Danio rerio arid1ab (AT-rich interactive domain 1Ab (SWI-like)) [A0A2R8QFG7]

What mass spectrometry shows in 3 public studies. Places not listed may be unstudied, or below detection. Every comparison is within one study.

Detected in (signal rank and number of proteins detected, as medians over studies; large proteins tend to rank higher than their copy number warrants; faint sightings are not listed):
- embryo — #2100 of 7700 (1 study)
- larval trunk — #2500 of 6800 (1 study)
- larva — #2700 of 6000 (1 study)